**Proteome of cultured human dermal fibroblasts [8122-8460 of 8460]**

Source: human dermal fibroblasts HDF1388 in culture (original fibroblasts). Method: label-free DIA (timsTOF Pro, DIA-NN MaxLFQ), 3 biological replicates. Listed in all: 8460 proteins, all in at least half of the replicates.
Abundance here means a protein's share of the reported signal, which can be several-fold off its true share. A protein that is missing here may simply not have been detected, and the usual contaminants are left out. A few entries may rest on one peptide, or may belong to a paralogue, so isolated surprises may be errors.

| Gene name | Protein | Abundance (ppm) |
| --- | --- | --- |
| CEP295 | Centrosomal protein of 295 kDa | 4 |
| ZDHHC21 | Palmitoyltransferase ZDHHC21 | 4 |
| SNAI2 | Zinc finger protein SNAI2 | 4 |
| CRIPT | Cysteine-rich PDZ-binding protein | 4 |
| SLCO3A1 | Solute carrier organic anion transporter family member 3A1 | 4 |
| PACC1 | Proton-activated chloride channel | 4 |
| SMYD2 | N-lysine methyltransferase SMYD2 | 4 |
| ZNF335 | Zinc finger protein 335 | 4 |
| WDR89 | WD repeat-containing protein 89 | 4 |
| ASXL2 | Putative Polycomb group protein ASXL2 | 4 |
| ENPP5 | Ectonucleotide pyrophosphatase/phosphodiesterase family member 5 | 4 |
| CD274 | Programmed cell death 1 ligand 1 | 4 |
| TDP2 | Tyrosyl-DNA phosphodiesterase 2 | 4 |
| ACVR2A | Activin receptor type-2A | 4 |
| NCOA6 | Nuclear receptor coactivator 6 | 3.9 |
| CDC42SE2 | CDC42 small effector protein 2 | 3.9 |
| JPH2 | Junctophilin-2 | 3.9 |
| FBXO2 | F-box only protein 2 | 3.9 |
| SESN1 | Sestrin-1 | 3.9 |
| NCAPD3 | Condensin-2 complex subunit D3 | 3.9 |
| EDEM1 | ER degradation-enhancing alpha-mannosidase-like protein 1 | 3.9 |
| TRIB2 | Tribbles homolog 2 | 3.9 |
| POLR1H | DNA-directed RNA polymerase I subunit RPA12 | 3.9 |
| IGSF3 | Immunoglobulin superfamily member 3 | 3.9 |
| FIBIN | Fin bud initiation factor homolog | 3.9 |
| MICU3 | Calcium uptake protein 3, mitochondrial | 3.9 |
| SEC11C | Signal peptidase complex catalytic subunit SEC11C | 3.9 |
| CETN3 | Centrin-3 | 3.9 |
| ZFAND5 | AN1-type zinc finger protein 5 | 3.9 |
| ING3 | Inhibitor of growth protein 3 | 3.8 |
| SENP7 | Sentrin-specific protease 7 | 3.8 |
| CCDC149 | Coiled-coil domain-containing protein 149 | 3.8 |
| ZNF768 | Zinc finger protein 768 | 3.8 |
| JOSD2 | Josephin-2 | 3.8 |
| GNAS | Guanine nucleotide-binding protein G(s) subunit alpha isoforms short | 3.8 |
| EHF | ETS homologous factor | 3.8 |
| TICAM2 | TIR domain-containing adapter molecule 2 | 3.8 |
| TRAF1 | TNF receptor-associated factor 1 | 3.8 |
| SPPL3 | Signal peptide peptidase-like 3 | 3.8 |
| BTBD19 | BTB/POZ domain-containing protein 19 | 3.8 |
| FUT4 | Alpha-(1,3)-fucosyltransferase 4 | 3.8 |
| NME8 | Thioredoxin domain-containing protein 3 | 3.8 |
| RENBP | N-acylglucosamine 2-epimerase | 3.8 |
| NDUFB11 | NADH dehydrogenase [ubiquinone] 1 beta subcomplex subunit 11, mitochondrial | 3.8 |
| RGS12 | Regulator of G-protein signaling 12 | 3.8 |
| ZC3H11B | Zinc finger CCCH domain-containing protein 11B | 3.8 |
| CWC25 | Pre-mRNA-splicing factor CWC25 homolog | 3.8 |
| OXLD1 | Oxidoreductase-like domain-containing protein 1 | 3.8 |
| SLC9B1 | Sodium/hydrogen exchanger 9B1 | 3.7 |
| TMEM131L | Transmembrane protein 131-like | 3.7 |
| PIGH | Phosphatidylinositol N-acetylglucosaminyltransferase subunit H | 3.7 |
| NSUN6 | tRNA (cytosine(72)-C(5))-methyltransferase NSUN6 | 3.7 |
| ZNF277 | Zinc finger protein 277 | 3.7 |
| C6orf47 | Uncharacterized protein C6orf47 | 3.7 |
| CMTM1 | CKLF-like MARVEL transmembrane domain-containing protein 1 | 3.7 |
| THEM4 | Acyl-coenzyme A thioesterase THEM4 | 3.7 |
| DGKE | Diacylglycerol kinase epsilon | 3.7 |
| CLASRP | CLK4-associating serine/arginine rich protein | 3.7 |
| HMGXB4 | HMG domain-containing protein 4 | 3.7 |
| MIGA1 | Mitoguardin 1 | 3.7 |
| DUSP19 | Dual specificity protein phosphatase 19 | 3.7 |
| TTC29 | Tetratricopeptide repeat protein 29 | 3.7 |
| KMT5A | N-lysine methyltransferase KMT5A | 3.7 |
| NTAQ1 | Protein N-terminal glutamine amidohydrolase | 3.7 |
| TRUB2 | Pseudouridylate synthase TRUB2, mitochondrial | 3.7 |
| TROAP | Tastin | 3.7 |
| HPS1 | BLOC-3 complex member HPS1 | 3.6 |
| MOG | Myelin-oligodendrocyte glycoprotein | 3.6 |
| CABIN1 | Calcineurin-binding protein cabin-1 | 3.6 |
| MEX3C | RNA-binding E3 ubiquitin-protein ligase MEX3C | 3.6 |
| VEPH1 | Ventricular zone-expressed PH domain-containing protein homolog 1 | 3.6 |
| LRP6 | Low-density lipoprotein receptor-related protein 6 | 3.6 |
| SMARCB1 | SWI/SNF-related matrix-associated actin-dependent regulator of chromatin subfamily B member 1 | 3.6 |
| AURKB | Aurora kinase B | 3.6 |
| RNF187 | E3 ubiquitin-protein ligase RNF187 | 3.6 |
| IFNAR2 | Interferon alpha/beta receptor 2 | 3.6 |
| NR2E3 | Photoreceptor-specific nuclear receptor | 3.6 |
| RNASEH1 | Ribonuclease H1 | 3.6 |
| TRAF3IP1 | TRAF3-interacting protein 1 | 3.6 |
| PBX1 | Pre-B-cell leukemia transcription factor 1 | 3.6 |
| RERE | Arginine-glutamic acid dipeptide repeats protein | 3.6 |
| UBE3D | E3 ubiquitin-protein ligase E3D | 3.5 |
| SLC35C2 | Solute carrier family 35 member C2 | 3.5 |
| EMP3 | Epithelial membrane protein 3 | 3.5 |
| GPN3 | GPN-loop GTPase 3 | 3.5 |
| DLGAP5 | Disks large-associated protein 5 | 3.5 |
| NBL1 | Neuroblastoma suppressor of tumorigenicity 1 | 3.5 |
| GCAT | 2-amino-3-ketobutyrate coenzyme A ligase, mitochondrial | 3.5 |
| TFPI | Tissue factor pathway inhibitor | 3.5 |
| CDCA7L | Cell division cycle-associated 7-like protein | 3.5 |
| RMI2 | RecQ-mediated genome instability protein 2 | 3.5 |
| SREBF1 | Sterol regulatory element-binding protein 1 | 3.5 |
| KLHDC3 | Kelch domain-containing protein 3 | 3.5 |
| BRD7 | Bromodomain-containing protein 7 | 3.5 |
| BCAN | Brevican core protein | 3.5 |
| TMEM181 | Transmembrane protein 181 | 3.4 |
| BDH1 | D-beta-hydroxybutyrate dehydrogenase, mitochondrial | 3.4 |
| ABCA5 | Cholesterol transporter ABCA5 | 3.4 |
| HSF2 | Heat shock factor protein 2 | 3.4 |
| OXTR | Oxytocin receptor | 3.4 |
| MBLAC1 | Metallo-beta-lactamase domain-containing protein 1 | 3.4 |
| SLC5A6 | Sodium-dependent multivitamin transporter | 3.4 |
| VCAM1 | Vascular cell adhesion protein 1 | 3.4 |
| GTF3C6 | General transcription factor 3C polypeptide 6 | 3.4 |
| TRNAU1AP | tRNA selenocysteine 1-associated protein 1 | 3.4 |
| ARHGDIG | Rho GDP-dissociation inhibitor 3 | 3.4 |
| MRFAP1 | MORF4 family-associated protein 1 | 3.4 |
| PIK3CG | Phosphatidylinositol 4,5-bisphosphate 3-kinase catalytic subunit gamma isoform | 3.4 |
| BCO1 | Beta,beta-carotene 15,15'-dioxygenase | 3.3 |
| PARP16 | Protein mono-ADP-ribosyltransferase PARP16 | 3.3 |
| SECISBP2 | Selenocysteine insertion sequence-binding protein 2 | 3.3 |
| PKMYT1 | Membrane-associated tyrosine- and threonine-specific cdc2-inhibitory kinase | 3.3 |
| SLC48A1 | Heme transporter HRG1 | 3.3 |
| GTF2H5 | General transcription factor IIH subunit 5 | 3.3 |
| LTBP4 | Latent-transforming growth factor beta-binding protein 4 | 3.3 |
| RPUSD1 | RNA pseudouridylate synthase domain-containing protein 1 | 3.3 |
| ZCCHC4 | rRNA N(6)-adenosine-methyltransferase ZCCHC4 | 3.3 |
| HAUS4 | HAUS augmin-like complex subunit 4 | 3.3 |
| MR1 | Major histocompatibility complex class I-related protein 1 | 3.3 |
| MAPT | Microtubule-associated protein tau | 3.3 |
| SPTY2D1 | Protein SPT2 homolog | 3.3 |
| TIPIN | TIMELESS-interacting protein | 3.3 |
| IQCB1 | IQ calmodulin-binding motif-containing protein 1 | 3.3 |
| RWDD2A | RWD domain-containing protein 2A | 3.3 |
| PPFIA2 | Liprin-alpha-2 | 3.2 |
| FBXO42 | F-box only protein 42 | 3.2 |
| GPR137 | Integral membrane protein GPR137 | 3.2 |
| CCNL2 | Cyclin-L2 | 3.2 |
| RAD17 | Cell cycle checkpoint protein RAD17 | 3.2 |
| UBAC1 | Ubiquitin-associated domain-containing protein 1 | 3.2 |
| SLC35B4 | Nucleotide sugar transporter SLC35B4 | 3.2 |
| RLF | Zinc finger protein Rlf | 3.2 |
| ERC2 | ERC protein 2 | 3.2 |
| TNFRSF1A | Tumor necrosis factor receptor superfamily member 1A | 3.2 |
| VOPP1 | WW domain binding protein VOPP1 | 3.2 |
| ZBTB1 | Zinc finger and BTB domain-containing protein 1 | 3.2 |
| TCOF1 | Treacle protein | 3.2 |
| DSCC1 | Sister chromatid cohesion protein DCC1 | 3.2 |
| CRACDL | CRACD-like protein | 3.2 |
| FBP2 | Fructose-1,6-bisphosphatase isozyme 2 | 3.2 |
| ANGPT1 | Angiopoietin-1 | 3.2 |
| ZMIZ2 | Zinc finger MIZ domain-containing protein 2 | 3.2 |
| CHL1 | Neural cell adhesion molecule L1-like protein | 3.2 |
| CKAP2 | Cytoskeleton-associated protein 2 | 3.2 |
| GINS3 | DNA replication complex GINS protein PSF3 | 3.1 |
| SMAD1 | Mothers against decapentaplegic homolog 1 | 3.1 |
| JOSD1 | Josephin-1 | 3.1 |
| COL21A1 | Collagen alpha-1(XXI) chain | 3.1 |
| ERCC8 | DNA excision repair protein ERCC-8 | 3.1 |
| NEFL | Neurofilament light polypeptide | 3.1 |
| JDP2 | Jun dimerization protein 2 | 3.1 |
| FANCC | Fanconi anemia group C protein | 3.1 |
| SGIP1 | SH3-containing GRB2-like protein 3-interacting protein 1 | 3.1 |
| CDH8 | Cadherin-8 | 3.1 |
| JMJD8 | JmjC domain-containing protein 8 | 3.1 |
| NFRKB | Nuclear factor related to kappa-B-binding protein | 3.1 |
| MED19 | Mediator of RNA polymerase II transcription subunit 19 | 3.1 |
| MSL2 | E3 ubiquitin-protein ligase MSL2 | 3 |
| ALAS1 | 5-aminolevulinate synthase, non-specific, mitochondrial | 3 |
| NCBP2AS2 | Protein NCBP2AS2 | 3 |
| CILP2 | Cartilage intermediate layer protein 2 | 3 |
| SUSD1 | Sushi domain-containing protein 1 | 3 |
| CDNF | Cerebral dopamine neurotrophic factor | 3 |
| TLE3 | Transducin-like enhancer protein 3 | 3 |
| COL4A4 | Collagen alpha-4(IV) chain | 3 |
| SPTB | Spectrin beta chain, erythrocytic | 3 |
| ZBTB11 | Zinc finger and BTB domain-containing protein 11 | 3 |
| HAPLN3 | Hyaluronan and proteoglycan link protein 3 | 3 |
| KANSL1L | KAT8 regulatory NSL complex subunit 1-like protein | 3 |
| MALRD1 | MAM and LDL-receptor class A domain-containing protein 1 | 3 |
| MFSD14B | Hippocampus abundant transcript-like protein 1 | 2.9 |
| GTF3A | Transcription factor IIIA | 2.9 |
| ATOH8 | Transcription factor ATOH8 | 2.9 |
| MT-CO3 | Cytochrome c oxidase subunit 3 | 2.9 |
| GTSE1 | G2 and S phase-expressed protein 1 | 2.9 |
| PPM1M | Protein phosphatase 1M | 2.9 |
| POLE3 | DNA polymerase epsilon subunit 3 | 2.9 |
| TOR4A | Torsin-4A | 2.9 |
| GABBR2 | Gamma-aminobutyric acid type B receptor subunit 2 | 2.9 |
| YOD1 | Ubiquitin thioesterase OTU1 | 2.8 |
| ANKFN1 | Ankyrin repeat and fibronectin type-III domain-containing protein 1 | 2.8 |
| JMJD4 | 2-oxoglutarate and iron-dependent oxygenase JMJD4 | 2.8 |
| ZNF532 | Zinc finger protein 532 | 2.8 |
| MAPK12 | Mitogen-activated protein kinase 12 | 2.8 |
| ZNF521 | Zinc finger protein 521 | 2.8 |
| TDRKH | Tudor and KH domain-containing protein | 2.7 |
| RIIAD1 | RIIa domain-containing protein 1 | 2.7 |
| ESS2 | Splicing factor ESS-2 homolog | 2.7 |
| ZDHHC20 | Palmitoyltransferase ZDHHC20 | 2.7 |
| LILRA5 | Leukocyte immunoglobulin-like receptor subfamily A member 5 | 2.7 |
| PLA2G12A | Group XIIA secretory phospholipase A2 | 2.7 |
| REPIN1 | DNA-binding protein REPIN1 | 2.7 |
| CHST12 | Carbohydrate sulfotransferase 12 | 2.7 |
| TMEM98 | Transmembrane protein 98 | 2.7 |
| NDFIP2 | NEDD4 family-interacting protein 2 | 2.7 |
| KDM6A | Lysine-specific demethylase 6A | 2.7 |
| ATP23 | Mitochondrial inner membrane protease ATP23 homolog | 2.7 |
| PCGF6 | Polycomb group RING finger protein 6 | 2.6 |
| MID1IP1 | Mid1-interacting protein 1 | 2.6 |
| ZFP82 | Zinc finger protein 82 homolog | 2.6 |
| GP2 | Pancreatic secretory granule membrane major glycoprotein GP2 | 2.6 |
| GTF2IRD2B | General transcription factor II-I repeat domain-containing protein 2B | 2.6 |
| C2CD2L | Phospholipid transfer protein C2CD2L | 2.6 |
| PLXDC2 | Plexin domain-containing protein 2 | 2.6 |
| PRKRIP1 | PRKR-interacting protein 1 | 2.6 |
| CEP112 | Centrosomal protein of 112 kDa | 2.6 |
| CFB | Complement factor B | 2.6 |
| HAUS7 | HAUS augmin-like complex subunit 7 | 2.6 |
| SREK1IP1 | Protein SREK1IP1 | 2.6 |
| CA13 | Carbonic anhydrase 13 | 2.6 |
| SNRNP35 | U11/U12 small nuclear ribonucleoprotein 35 kDa protein | 2.6 |
| APTX | Aprataxin | 2.6 |
| NOL12 | Nucleolar protein 12 | 2.6 |
| SP2 | Transcription factor Sp2 | 2.6 |
| LGALS12 | Galectin-12 | 2.6 |
| C15orf61 | Uncharacterized protein C15orf61 | 2.6 |
| USP3 | Ubiquitin carboxyl-terminal hydrolase 3 | 2.5 |
| SYNGAP1 | Ras/Rap GTPase-activating protein SynGAP | 2.5 |
| LY86 | Lymphocyte antigen 86 | 2.5 |
| FSAF1 | 40S small subunit processome assembly factor 1 | 2.5 |
| MARCHF8 | E3 ubiquitin-protein ligase MARCHF8 | 2.5 |
| EYA3 | Protein phosphatase EYA3 | 2.5 |
| WDR83 | WD repeat domain-containing protein 83 | 2.5 |
| POLK | DNA polymerase kappa | 2.5 |
| TMCO6 | Transmembrane and coiled-coil domain-containing protein 6 | 2.5 |
| PRDM2 | PR domain zinc finger protein 2 | 2.5 |
| ZCRB1 | Zinc finger CCHC-type and RNA-binding motif-containing protein 1 | 2.5 |
| ZKSCAN8 | Zinc finger protein with KRAB and SCAN domains 8 | 2.5 |
| OGFRL1 | Opioid growth factor receptor-like protein 1 | 2.5 |
| DENND1A | DENN domain-containing protein 1A | 2.5 |
| POLR3K | DNA-directed RNA polymerase III subunit RPC10 | 2.5 |
| MOSPD1 | Motile sperm domain-containing protein 1 | 2.5 |
| PI16 | Peptidase inhibitor 16 | 2.5 |
| TRPV4 | Transient receptor potential cation channel subfamily V member 4 | 2.4 |
| FOXD1 | Forkhead box protein D1 | 2.4 |
| ABCG4 | ATP-binding cassette sub-family G member 4 | 2.4 |
| ANKRD36BP1 | Putative ankyrin repeat domain-containing protein 26-like 1 | 2.4 |
| TNRC18 | Trinucleotide repeat-containing gene 18 protein | 2.4 |
| ARSJ | Arylsulfatase J | 2.4 |
| PLEKHG2 | Pleckstrin homology domain-containing family G member 2 | 2.4 |
| MCRS1 | Microspherule protein 1 | 2.4 |
| MRPL52 | Large ribosomal subunit protein mL52 | 2.4 |
| TAF1A | TATA box-binding protein-associated factor RNA polymerase I subunit A | 2.4 |
| SFRP2 | Secreted frizzled-related protein 2 | 2.3 |
| ECM2 | Extracellular matrix protein 2 | 2.3 |
| GSTT4 | Glutathione S-transferase theta-4 | 2.3 |
| EBAG9 | Receptor-binding cancer antigen expressed on SiSo cells | 2.3 |
| TMEM134 | Transmembrane protein 134 | 2.3 |
| CUL9 | Cullin-9 | 2.3 |
| ZNF639 | Zinc finger protein 639 | 2.3 |
| ZNF358 | Zinc finger protein 358 | 2.3 |
| RFXANK | DNA-binding protein RFXANK | 2.2 |
| PLEKHM3 | Pleckstrin homology domain-containing family M member 3 | 2.2 |
| PLA2G4C | Cytosolic phospholipase A2 gamma | 2.2 |
| N4BP2L2 | NEDD4-binding protein 2-like 2 | 2.2 |
| FAM193A | Protein FAM193A | 2.2 |
| DLG3 | Disks large homolog 3 | 2.2 |
| SPATA31D1 | Spermatogenesis-associated protein 31D1 | 2.2 |
| ABCB4 | Phosphatidylcholine translocator ABCB4 | 2.2 |
| SLC25A35 | Solute carrier family 25 member 35 | 2.2 |
| SCN5A | Sodium channel protein type 5 subunit alpha | 2.2 |
| MRNIP | MRN complex-interacting protein | 2.2 |
| SYTL4 | Synaptotagmin-like protein 4 | 2.1 |
| ETNK1 | Ethanolamine kinase 1 | 2.1 |
| CHAF1A | Chromatin assembly factor 1 subunit A | 2.1 |
| CHST11 | Carbohydrate sulfotransferase 11 | 2.1 |
| CAMK4 | Calcium/calmodulin-dependent protein kinase type IV | 2.1 |
| SLC36A4 | Neutral amino acid uniporter 4 | 2.1 |
| GTF2H2C | General transcription factor IIH subunit 2-like protein | 2.1 |
| TASP1 | Threonine aspartase 1 | 2.1 |
| LGR4 | Leucine-rich repeat-containing G-protein coupled receptor 4 | 2.1 |
| HLA-G | HLA class I histocompatibility antigen, alpha chain G | 2.1 |
| KLK3 | Prostate-specific antigen | 2 |
| CYTH1 | Cytohesin-1 | 2 |
| POGK | Pogo transposable element with KRAB domain | 2 |
| TTLL11 | Tubulin polyglutamylase TTLL11 | 1.9 |
| BNC1 | Zinc finger protein basonuclin-1 | 1.9 |
| ANTKMT | Adenine nucleotide translocase lysine N-methyltransferase | 1.9 |
| ANO8 | Anoctamin-8 | 1.9 |
| EFHB | EF-hand domain-containing family member B | 1.9 |
| ULK3 | Serine/threonine-protein kinase ULK3 | 1.9 |
| SPARCL1 | SPARC-like protein 1 | 1.9 |
| RWDD3 | RWD domain-containing protein 3 | 1.9 |
| OLFML2B | Olfactomedin-like protein 2B | 1.9 |
| ASB9 | Ankyrin repeat and SOCS box protein 9 | 1.8 |
| TFAP4 | Transcription factor AP-4 | 1.8 |
| MNT | Max-binding protein MNT | 1.8 |
| KIF5C | Kinesin heavy chain isoform 5C | 1.8 |
| LRBA | Lipopolysaccharide-responsive and beige-like anchor protein | 1.8 |
| ZNF791 | Zinc finger protein 791 | 1.8 |
| ORAI3 | Protein orai-3 | 1.8 |
| APBA3 | Amyloid-beta A4 precursor protein-binding family A member 3 | 1.8 |
| VEGFC | Vascular endothelial growth factor C | 1.8 |
| JMJD1C | Probable JmjC domain-containing histone demethylation protein 2C | 1.7 |
| METTL8 | tRNA N(3)-cytidine methyltransferase METTL8, mitochondrial | 1.7 |
| PAAT | ATPase PAAT | 1.7 |
| USP12 | Ubiquitin carboxyl-terminal hydrolase 12 | 1.6 |
| ULK1 | Serine/threonine-protein kinase ULK1 | 1.6 |
| GPN2 | GPN-loop GTPase 2 | 1.6 |
| EZH2 | Histone-lysine N-methyltransferase EZH2 | 1.6 |
| TLCD2 | TLC domain-containing protein 2 | 1.6 |
| PDE1C | Dual specificity calcium/calmodulin-dependent 3',5'-cyclic nucleotide phosphodiesterase 1C | 1.5 |
| DHRS13 | Dehydrogenase/reductase SDR family member 13 | 1.5 |
| SLC39A3 | Zinc transporter ZIP3 | 1.5 |
| UBE2Q2 | Ubiquitin-conjugating enzyme E2 Q2 | 1.5 |
| ZDHHC24 | Probable palmitoyltransferase ZDHHC24 | 1.5 |
| ZNF511 | Zinc finger protein 511 | 1.5 |
| MYNN | Myoneurin | 1.5 |
| RBP1 | Retinol-binding protein 1 | 1.4 |
| TFDP2 | Transcription factor Dp-2 | 1.4 |
| SRD5A3 | Polyprenal reductase | 1.4 |
| OR2T10 | Olfactory receptor 2T10 | 1.3 |
| PRICKLE2 | Prickle-like protein 2 | 1.3 |
| ECT2 | Protein ECT2 | 1.3 |
| GTF2H2 | General transcription factor IIH subunit 2 | 1.3 |
| RGL1 | Ral guanine nucleotide dissociation stimulator-like 1 | 1.2 |
| DDX3Y | ATP-dependent RNA helicase DDX3Y | 1.2 |
| TEKT5 | Tektin-5 | 1.2 |
| CCNT2 | Cyclin-T2 | 1.2 |
| TLR5 | Toll-like receptor 5 | 1.2 |
| LRRC1 | Leucine-rich repeat-containing protein 1 | 1.2 |
| FHIT | Bis(5'-adenosyl)-triphosphatase | 1.1 |
| TSC22D3 | TSC22 domain family protein 3 | 1.1 |
| CHD9 | Chromodomain-helicase-DNA-binding protein 9 | 1.1 |
| PKD1L1 | Polycystin-1-like protein 1 | 1.1 |
| FRMD4A | FERM domain-containing protein 4A | 1 |
| SPATA2 | Spermatogenesis-associated protein 2 | 1 |
| ZFP2 | Zinc finger protein ZFP2 | 1 |
| IGSF10 | Immunoglobulin superfamily member 10 | 0.99 |
| RPAIN | RPA-interacting protein | 0.94 |
| OR56B1 | Olfactory receptor 56B1 | 0.94 |
| RFXAP | Regulatory factor X-associated protein | 0.91 |
| ARV1 | Protein ARV1 | 0.89 |
| ABO | Histo-blood group ABO system transferase | 0.72 |
| OFD1 | Centriole and centriolar satellite protein OFD1 | 0.72 |
| NUP210L | Nuclear pore membrane glycoprotein 210-like | 0.7 |
| PYURF | Protein preY, mitochondrial | 0.58 |
| PRR5 | Proline-rich protein 5 | 0.47 |
| NR0B1 | Nuclear receptor subfamily 0 group B member 1 | 0.031 |